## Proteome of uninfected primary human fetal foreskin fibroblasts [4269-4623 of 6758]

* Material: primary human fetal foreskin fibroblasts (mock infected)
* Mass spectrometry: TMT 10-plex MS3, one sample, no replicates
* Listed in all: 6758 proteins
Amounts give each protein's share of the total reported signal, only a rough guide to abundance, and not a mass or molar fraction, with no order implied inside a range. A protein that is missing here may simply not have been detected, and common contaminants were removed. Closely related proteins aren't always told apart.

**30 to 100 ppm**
AARSD1 (Alanyl-tRNA editing protein Aarsd1); AATF (Protein AATF); ABHD6 (Monoacylglycerol lipase ABHD6); ACACB (Acetyl-CoA carboxylase 2); ACAD10 (Acyl-CoA dehydrogenase family member 10); ACBD6 (Acyl-CoA-binding domain-containing protein 6); ACP1 (Low molecular weight phosphotyrosine protein phosphatase); AGO3 (Protein argonaute-3); ALDOB (Fructose-bisphosphate aldolase B); ALG13 (UDP-N-acetylglucosamine transferase subunit ALG13).
AMACR (Alpha-methylacyl-CoA racemase); ANAPC2 (Anaphase-promoting complex subunit 2); ANK2 (Ankyrin-2); ANKZF1 (tRNA endonuclease ANKZF1); APBA1 (Amyloid-beta A4 precursor protein-binding family A member 1); APIP (Methylthioribulose-1-phosphate dehydratase); APOBEC3C (DNA dC->dU-editing enzyme APOBEC-3C); ARAP1 (Arf-GAP with Rho-GAP domain, ANK repeat and PH domain-containing protein 1); ARHGAP24 (Rho GTPase-activating protein 24); ARK2N (Protein ARK2N).
ARL2BP (ADP-ribosylation factor-like protein 2-binding protein); ASAP2 (Arf-GAP with SH3 domain, ANK repeat and PH domain-containing protein 2); ATG5 (Autophagy protein 5); ATP5F1EP2 (ATP synthase subunit epsilon-like protein, mitochondrial); ATP6V1F (V-type proton ATPase subunit F); ATPAF1 (ATP synthase mitochondrial F1 complex assembly factor 1); AURKB (Aurora kinase B); B3GNT2 (N-acetyllactosaminide beta-1,3-N-acetylglucosaminyltransferase 2); BCCIP (BRCA2 and CDKN1A-interacting protein); BCL7C (B-cell CLL/lymphoma 7 protein family member C).
BCS1L (Mitochondrial chaperone BCS1); BECN1 (Beclin-1); BRAT1 (Integrator complex assembly factor BRAT1); BRD3 (Bromodomain-containing protein 3); C1QBP (Complement component 1 Q subcomponent-binding protein, mitochondrial); CAMSAP2 (Calmodulin-regulated spectrin-associated protein 2); CASKIN2 (Caskin-2); CCDC137 (Coiled-coil domain-containing protein 137); CCDC25 (Coiled-coil domain-containing protein 25); CCNL2 (Cyclin-L2).
CCNT1 (Cyclin-T1); CCNT2 (Cyclin-T2); CDCP1 (CUB domain-containing protein 1); CEP350 (Centrosome-associated protein 350); CFAP298 (Cilia- and flagella-associated protein 298); CGAS (Cyclic GMP-AMP synthase); CHEK1 (Serine/threonine-protein kinase Chk1); CHMP4A (Charged multivesicular body protein 4a); CHMP7 (Charged multivesicular body protein 7); CHURC1 (Protein Churchill).
CNOT7 (CCR4-NOT transcription complex subunit 7); CNST (Consortin); COA3 (Cytochrome c oxidase assembly factor 3 homolog, mitochondrial); COL16A1 (Collagen alpha-1(XVI) chain); COL2A1 (Collagen alpha-1(II) chain); COLGALT2 (Procollagen galactosyltransferase 2); COMMD2 (COMM domain-containing protein 2); COMMD7 (COMM domain-containing protein 7); COPS7A (COP9 signalosome complex subunit 7a); COQ10B (Coenzyme Q-binding protein COQ10 homolog B, mitochondrial).
CPXM2 (Inactive carboxypeptidase-like protein X2); CROT (Peroxisomal carnitine O-octanoyltransferase); CSTF2 (Cleavage stimulation factor subunit 2); CTSV (Cathepsin L2); D2HGDH (D-2-hydroxyglutarate dehydrogenase, mitochondrial); DCLK2 (Serine/threonine-protein kinase DCLK2); DDRGK1 (DDRGK domain-containing protein 1); DDX52 (Probable ATP-dependent RNA helicase DDX52); DIAPH3 (Protein diaphanous homolog 3); DKK3 (Dickkopf-related protein 3).
DPYSL4 (Dihydropyrimidinase-related protein 4); DRAP1 (Dr1-associated corepressor); EED (Polycomb protein EED); EIF2AK3 (Eukaryotic translation initiation factor 2-alpha kinase 3); EIPR1 (EARP and GARP complex-interacting protein 1); ELL2 (RNA polymerase II elongation factor ELL2); EMC10 (ER membrane protein complex subunit 10); EMG1 (Ribosomal RNA small subunit methyltransferase NEP1); EML2 (Echinoderm microtubule-associated protein-like 2); EML3 (Echinoderm microtubule-associated protein-like 3).
EPB41 (Protein 4.1); EPHB2 (Ephrin type-B receptor 2); EVI5 (Ecotropic viral integration site 5 protein homolog); EXOC6 (Exocyst complex component 6); EXOSC6 (Exosome complex component MTR3); EXTL2 (Exostosin-like 2); EYA3 (Protein phosphatase EYA3); F13A1 (Coagulation factor XIII A chain); F8 (Coagulation factor VIII); FADD (FAS-associated death domain protein).
FAIM (Fas apoptotic inhibitory molecule 1); FAM83G (Protein FAM83G); FBH1 (F-box DNA helicase 1); FBXO38 (F-box only protein 38); FCHSD1 (F-BAR and double SH3 domains protein 1); FKBP1A (Peptidyl-prolyl cis-trans isomerase FKBP1A); FN3KRP (Ketosamine-3-kinase); FOCAD (Focadhesin); FRG1 (Protein FRG1); FRY (Protein furry homolog).
GALK2 (N-acetylgalactosamine kinase); GALNT10 (Polypeptide N-acetylgalactosaminyltransferase 10); GLIPR1 (Glioma pathogenesis-related protein 1); GLRX5 (Glutaredoxin-related protein 5, mitochondrial); GMEB1 (Glucocorticoid modulatory element-binding protein 1); GMEB2 (Glucocorticoid modulatory element-binding protein 2); GNG12 (Guanine nucleotide-binding protein G(I)/G(S)/G(O) subunit gamma-12); GPD1L (Glycerol-3-phosphate dehydrogenase 1-like protein); GPR107 (Protein GPR107); GSTM5 (Glutathione S-transferase Mu 5).
GTF2H2C (General transcription factor IIH subunit 2-like protein); H3-3A (Histone H3.3); HAGH (Hydroxyacylglutathione hydrolase, mitochondrial); HDAC3 (Histone deacetylase 3); HDHD2 (Haloacid dehalogenase-like hydrolase domain-containing protein 2); HEATR5A (HEAT repeat-containing protein 5A); HEG1 (Protein HEG homolog 1); HGFAC (Hepatocyte growth factor activator serine protease); HINT2 (Adenosine 5'-monophosphoramidase HINT2); HMG20A (High mobility group protein 20A).
HPF1 (Histone PARylation factor 1); HPS3 (BLOC-2 complex member HPS3); HSPB8 (Heat shock protein beta-8); IBTK (Inhibitor of Bruton tyrosine kinase); IFIT5 (Interferon-induced protein with tetratricopeptide repeats 5); INTS10 (Integrator complex subunit 10); IPO8 (Importin-8); ITGA11 (Integrin alpha-11); ITPRIPL2 (Inositol 1,4,5-trisphosphate receptor-interacting protein-like 2); JMJD6 (Bifunctional arginine demethylase and lysyl-hydroxylase JMJD6).
JPH2 (Junctophilin-2); KAT8 (Histone acetyltransferase KAT8); KDM3A (Lysine-specific demethylase 3A); KDM4A (Lysine-specific demethylase 4A); KIAA1143 (Uncharacterized protein KIAA1143); KIF22 (Kinesin-like protein KIF22); KLHL11 (Kelch-like protein 11); KLHL22 (Kelch-like protein 22); KMT2D (Histone-lysine N-methyltransferase 2D); KPNA4 (Importin subunit alpha-3).
KPNA5 (Importin subunit alpha-6); KTI12 (Protein KTI12 homolog); LGALS3BP (Galectin-3-binding protein); LIN7C (Protein lin-7 homolog C); LRRC41 (Leucine-rich repeat-containing protein 41); LRRC8E (Volume-regulated anion channel subunit LRRC8E); LSM8 (U6 snRNA-associated Sm-like protein LSm8); LZTS2 (Leucine zipper putative tumor suppressor 2); MAB21L2 (Protein mab-21-like 2); MACROD1 (ADP-ribose glycohydrolase MACROD1).
MAEA (E3 ubiquitin-protein transferase MAEA); MAGI1 (Membrane-associated guanylate kinase, WW and PDZ domain-containing protein 1); MALT1 (Mucosa-associated lymphoid tissue lymphoma translocation protein 1); MAP2K4 (Dual specificity mitogen-activated protein kinase kinase 4); MAST4 (Microtubule-associated serine/threonine-protein kinase 4); MBD1 (Methyl-CpG-binding domain protein 1); MBD3 (Methyl-CpG-binding domain protein 3); MBTPS1 (Membrane-bound transcription factor site-1 protease); MCUB (Calcium uniporter regulatory subunit MCUb, mitochondrial); MDFIC (MyoD family inhibitor domain-containing protein).
MEAF6 (Chromatin modification-related protein MEAF6); MED15 (Mediator of RNA polymerase II transcription subunit 15); MED4 (Mediator of RNA polymerase II transcription subunit 4); MED8 (Mediator of RNA polymerase II transcription subunit 8); MERTK (Tyrosine-protein kinase Mer); METTL9 (Protein-L-histidine N-pros-methyltransferase); MGST1 (Microsomal glutathione S-transferase 1); MICU2 (Calcium uptake protein 2, mitochondrial); MINDY3 (Ubiquitin carboxyl-terminal hydrolase MINDY-3); MLST8 (Target of rapamycin complex subunit LST8).
MOB4 (MOB-like protein phocein); MRPL43 (Large ribosomal subunit protein mL43); MRPS16 (Small ribosomal subunit protein bS16m); MTIF3 (Translation initiation factor IF-3, mitochondrial); MTRES1 (Mitochondrial transcription rescue factor 1); MUL1 (Mitochondrial ubiquitin ligase activator of NFKB 1); MYG1 (MYG1 exonuclease); NAGLU (Alpha-N-acetylglucosaminidase); NCAPD2 (Condensin complex subunit 1); NDC1 (Nucleoporin NDC1).
NDUFAF4 (NADH dehydrogenase [ubiquinone] 1 alpha subcomplex assembly factor 4); NFYC (Nuclear transcription factor Y subunit gamma); NISCH (Nischarin); NLRX1 (NLR family member X1); NOVA2 (RNA-binding protein Nova-2); NR4A3 (Nuclear receptor subfamily 4 group A member 3); NRDE2 (Nuclear exosome regulator NRDE2); NRG1 (Pro-neuregulin-1, membrane-bound isoform); NSD2 (Histone-lysine N-methyltransferase NSD2); NT5DC1 (5'-nucleotidase domain-containing protein 1).
NUDT19 (Acyl-coenzyme A diphosphatase NUDT19); ORC4 (Origin recognition complex subunit 4); P4HTM (Transmembrane prolyl 4-hydroxylase); PAIP2 (Polyadenylate-binding protein-interacting protein 2); PAM (Peptidyl-glycine alpha-amidating monooxygenase); PARL (Presenilin-associated rhomboid-like protein, mitochondrial); PCLAF (PCNA-associated factor); PDK1 ([Pyruvate dehydrogenase (acetyl-transferring)] kinase isozyme 1, mitochondrial); PELO (Protein pelota homolog); PFKFB2 (6-phosphofructo-2-kinase/fructose-2,6-bisphosphatase 2).
PFKFB3 (6-phosphofructo-2-kinase/fructose-2,6-bisphosphatase 3); PHF21A (PHD finger protein 21A); PIEZO1 (Piezo-type mechanosensitive ion channel component 1); PIK3R2 (Phosphatidylinositol 3-kinase regulatory subunit beta); PITPNM1 (Membrane-associated phosphatidylinositol transfer protein 1); PLA2G15 (Lysosomal phospholipase A and acyltransferase); PLA2G4A (Cytosolic phospholipase A2); PLAUR (Urokinase plasminogen activator surface receptor); PLCB4 (1-phosphatidylinositol 4,5-bisphosphate phosphodiesterase beta-4); PLGRKT (Plasminogen receptor (KT)).
PMVK (Phosphomevalonate kinase); POLR1B (DNA-directed RNA polymerase I subunit RPA2); POLR3E (DNA-directed RNA polymerase III subunit RPC5); POU2F1 (POU domain, class 2, transcription factor 1); PPIP5K2 (Inositol hexakisphosphate and diphosphoinositol-pentakisphosphate kinase 2); PPP1CB (Serine/threonine-protein phosphatase PP1-beta catalytic subunit); PPP1R2B (Protein phosphatase inhibitor 2 family member B); PPP1R37 (Protein phosphatase 1 regulatory subunit 37); PPT1 (Palmitoyl-protein thioesterase 1); PRKAB2 (5'-AMP-activated protein kinase subunit beta-2).
PRKACA (cAMP-dependent protein kinase catalytic subunit alpha); PRKCI (Protein kinase C iota type); PRKRIP1 (PRKR-interacting protein 1); PRMT3 (Protein arginine N-methyltransferase 3); PRPSAP2 (Phosphoribosyl pyrophosphate synthase-associated protein 2); PSMB8 (Proteasome subunit beta type-8); PSMF1 (Proteasome inhibitor PI31 subunit); PTCD1 (Pentatricopeptide repeat-containing protein 1, mitochondrial); PTGIS (Prostacyclin synthase); QNG1 (Queuosine 5'-phosphate N-glycosylase/hydrolase).
QTRT1 (Queuine tRNA-ribosyltransferase catalytic subunit 1); RAB27A (Ras-related protein Rab-27A); RAB5A (Ras-related protein Rab-5A); RALGAPA2 (Ral GTPase-activating protein subunit alpha-2); RASAL2 (Ras GTPase-activating protein nGAP); RBL1 (Retinoblastoma-like protein 1); RBM33 (RNA-binding protein 33); RBPMS (RNA-binding protein with multiple splicing); RCC1L (RCC1-like G exchanging factor-like protein); RIC8A (Chaperone Ric-8A).
RICTOR (Rapamycin-insensitive companion of mTOR); RNASEH2B (Ribonuclease H2 subunit B); RNASEL (2-5A-dependent ribonuclease); RNPS1 (RNA-binding protein with serine-rich domain 1); RP9 (Retinitis pigmentosa 9 protein); RPA3 (Replication protein A 14 kDa subunit); RPE (Ribulose-phosphate 3-epimerase); RPP30 (Ribonuclease P protein subunit p30); RPS6KA2 (Ribosomal protein S6 kinase alpha-2); RPUSD4 (Pseudouridylate synthase RPUSD4, mitochondrial).
SAP130 (Histone deacetylase complex subunit SAP130); SCAF1 (Splicing factor, arginine/serine-rich 19); SCAP (Sterol regulatory element-binding protein cleavage-activating protein); SCARA3 (Scavenger receptor class A member 3); SCLY (Selenocysteine lyase); SDE2 (Splicing regulator SDE2); SDF2 (Stromal cell-derived factor 2); SEC14L1 (SEC14-like protein 1); SEPTIN5 (Septin-5); SGCE (Epsilon-sarcoglycan).
SGO2 (Shugoshin 2); SGTB (Small glutamine-rich tetratricopeptide repeat-containing protein beta); SLC20A2 (Sodium-dependent phosphate transporter 2); SLC25A31 (ADP/ATP translocase 4); SLC27A4 (Long-chain fatty acid transport protein 4); SLC30A5 (Proton-coupled zinc antiporter SLC30A5); SLC38A1 (Sodium-coupled neutral amino acid symporter 1); SLC7A5 (Large neutral amino acids transporter small subunit 1); SLIT3 (Slit homolog 3 protein); SMG9 (Nonsense-mediated mRNA decay factor SMG9).
SMIM20 (Small integral membrane protein 20); SMN1 (Survival motor neuron protein); SMPDL3A (Cyclic GMP-AMP phosphodiesterase SMPDL3A); SNX8 (Sorting nexin-8); SOAT1 (Sterol O-acyltransferase 1); SORBS3 (Vinexin); SPATA20 (Spermatogenesis-associated protein 20); SPDL1 (Protein Spindly); SPECC1 (Cytospin-B); SPTY2D1 (Protein SPT2 homolog).
SRGAP1 (SLIT-ROBO Rho GTPase-activating protein 1); STAU2 (Double-stranded RNA-binding protein Staufen homolog 2); STEAP3 (Metalloreductase STEAP3); STEEP1 (STING ER exit protein); STMN2 (Stathmin-2); SUCO (SUN domain-containing ossification factor); SUMF1 (Formylglycine-generating enzyme); SUOX (Sulfite oxidase, mitochondrial); SUPT4H1 (Transcription elongation factor SPT4); SURF2 (Surfeit locus protein 2).
SYPL1 (Synaptophysin-like protein 1); TACO1 (Translational activator of cytochrome c oxidase 1); TAF1 (Transcription initiation factor TFIID subunit 1); TAF6 (Transcription initiation factor TFIID subunit 6); TAF7 (Transcription initiation factor TFIID subunit 7); TAF9 (Transcription initiation factor TFIID subunit 9); TAP1 (Antigen peptide transporter 1); TARBP2 (RISC-loading complex subunit TARBP2); TBC1D12 (TBC1 domain family member 12); TBC1D24 (TBC1 domain family member 24).
TBC1D7 (TBC1 domain family member 7); THUMPD3 (tRNA (guanine(6)-N(2))-methyltransferase THUMP3); TIMM8B (Mitochondrial import inner membrane translocase subunit Tim8 B); TIMM9 (Mitochondrial import inner membrane translocase subunit Tim9); TLE3 (Transducin-like enhancer protein 3); TLE4 (Transducin-like enhancer protein 4); TMEM115 (Transmembrane protein 115); TMLHE (Trimethyllysine dioxygenase, mitochondrial); TMX2 (Thioredoxin-related transmembrane protein 2); TNRC6A (Trinucleotide repeat-containing gene 6A protein).
TOMM7 (Mitochondrial import receptor subunit TOM7 homolog); TP53BP2 (Apoptosis-stimulating of p53 protein 2); TP53RK (EKC/KEOPS complex subunit TP53RK); TRABD (TraB domain-containing protein); TRAPPC3 (Trafficking protein particle complex subunit 3); TRIAP1 (TP53-regulated inhibitor of apoptosis 1); TRIM14 (Tripartite motif-containing protein 14); TRIM2 (Tripartite motif-containing protein 2); TRIP13 (Pachytene checkpoint protein 2 homolog); TRMT11 (tRNA (guanine(10)-N(2))-methyltransferase TRMT11).
TRUB2 (Pseudouridylate synthase TRUB2, mitochondrial); TSEN34 (tRNA-splicing endonuclease subunit Sen34); TTC28 (Tetratricopeptide repeat protein 28); TTC38 (Tetratricopeptide repeat protein 38); TTF2 (Transcription termination factor 2); TWSG1 (Twisted gastrulation protein homolog 1); TXLNG (Gamma-taxilin); UBE2E2 (Ubiquitin-conjugating enzyme E2 E2); UBE2J1 (Ubiquitin-conjugating enzyme E2 J1); UBE2T (Ubiquitin-conjugating enzyme E2 T).
UBQLN1 (Ubiquilin-1); UBR7 (Putative E3 ubiquitin-protein ligase UBR7); UCK2 (Uridine-cytidine kinase 2); UGCG (Ceramide glucosyltransferase); USP22 (Ubiquitin carboxyl-terminal hydrolase 22); USP3 (Ubiquitin carboxyl-terminal hydrolase 3); VAMP7 (Vesicle-associated membrane protein 7); WBP2 (WW domain-binding protein 2); WDR4 (tRNA (guanine-N(7)-)-methyltransferase non-catalytic subunit WDR4); WDR45 (WD repeat domain phosphoinositide-interacting protein 4).
WDR59 (GATOR2 complex protein WDR59); WDR77 (Methylosome protein WDR77); WDR89 (WD repeat-containing protein 89); WIPI2 (WD repeat domain phosphoinositide-interacting protein 2); WRN (Bifunctional 3'-5' exonuclease/ATP-dependent helicase WRN); YEATS4 (YEATS domain-containing protein 4); ZCCHC9 (Zinc finger CCHC domain-containing protein 9); ZDHHC13 (Palmitoyltransferase ZDHHC13); ZFPL1 (Zinc finger protein-like 1); ZFX (Zinc finger X-chromosomal protein).
ZHX2 (Zinc fingers and homeoboxes protein 2); ZNF280D (Zinc finger protein 280D); ZNF281 (Zinc finger protein 281); ZNF330 (Zinc finger protein 330); ZNF346 (Zinc finger protein 346).